Title: Chmp2b Charged multivesicular body protein 2B in Rattus norvegicus

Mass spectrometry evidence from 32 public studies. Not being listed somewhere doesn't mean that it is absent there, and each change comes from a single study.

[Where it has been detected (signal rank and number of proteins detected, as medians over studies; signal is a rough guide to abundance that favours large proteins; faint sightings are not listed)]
  spermatids — #1300 of 4200 (1 study)
  PC12 cells — #1400 of 3900 (1 study)
  spermatocytes — #1500 of 4300 (1 study)
  trigeminal ganglion — #1700 of 4800 (1 study)
  testis — #1800 of 5600 (1 study)
  cardiomyocytes — #1800 of 5500 (1 study)
  cerebellar white matter — #1800 of 4900 (1 study)
  heart — #1900 of 5500 (4 studies, 1600 to 2300)
  R28 cells — #1700 of 4200 (1 study)
  cultured neuronal cells — #2200 of 6300 (1 study)
  heart left ventricle — #1700 of 3600 (2 studies, 1300 to 2100)
  NR8383 cells — #2200 of 6000 (1 study)
  glomerulus — #2200 of 6200 (1 study)
  INS-1 cells — #2000 of 5000 (1 study)
  kidney tubules — #2500 of 5900 (1 study)
  cerebellum molecular layer — #2400 of 5100 (1 study)
  hippocampus — #2500 of 5600 (5 studies, 2500 to 3800)
  medial prefrontal cortex — #2300 of 4500 (1 study)
  kidney — #2700 of 6200 (2 studies, 2100 to 3300)
  lung — #3100 of 7600 (2 studies, 2100 to 4100)
  Sertoli cells — #2500 of 4400 (1 study)
  bone marrow mesenchymal stromal cells — #3200 of 7300 (1 study)
  heart primordium — #3400 of 7200 (1 study)
  INS-1E cells — #4500 of 10000 (1 study)
  spinal cord — #3800 of 6700 (2 studies, 3400 to 4200)
  neurointermediate lobe of pituitary — #4300 of 7300 (2 studies, 3900 to 4700)
  primitive heart tube — #4300 of 7100 (1 study)

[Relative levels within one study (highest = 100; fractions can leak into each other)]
  testis 100, lung 77, kidney 37, skeletal muscle 29
  fractions of INS-1E cells: cytoplasm 100, whole 34, nucleus 7, membranes 3

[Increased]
  7-day myotubes vs undifferentiated myoblasts — membrane-enriched fraction of rat L6 myoblast cell line differentiated into myotubes — 1.3x (n=3)

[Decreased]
  6 h after oleic acid vs before treatment — lung tissue of rats — 1.7x (n=3)

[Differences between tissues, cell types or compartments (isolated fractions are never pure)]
  cytoplasm vs total lysate — Rattus norvegicus INS-1E cells — 2.3x higher (n=3)
  membrane fraction vs total lysate — Rattus norvegicus INS-1E cells — 12x lower (n=3)
  nucleus vs total lysate — Rattus norvegicus INS-1E cells — 5.5x lower (n=3)
  lung vs kidney — Rattus norvegicus — 2x higher (n=4)
  testis vs kidney — Rattus norvegicus — 2.8x higher (n=4)

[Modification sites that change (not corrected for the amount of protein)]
  S187 phosphorylation (F1M8B7): hyperosmotic stress vs untreated — differentiated rat L6 myotubes — 19x higher (n=3)